== EF1A2 – Elongation factor 1-alpha in Salmo salar ==

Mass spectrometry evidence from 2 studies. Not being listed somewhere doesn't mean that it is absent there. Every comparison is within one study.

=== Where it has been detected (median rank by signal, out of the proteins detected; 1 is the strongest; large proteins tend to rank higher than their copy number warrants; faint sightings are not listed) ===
* skin mucus	rank 31 of 860 (1 study)
* pituitary gland	rank 200 of 9400 (1 study)
* telencephalon	rank 720 of 9700 (1 study)
* medulla oblongata	rank 1500 of 9100 (1 study)
* optic tectum	rank 1600 of 9400 (1 study)
* cerebellum	rank 1800 of 9300 (1 study)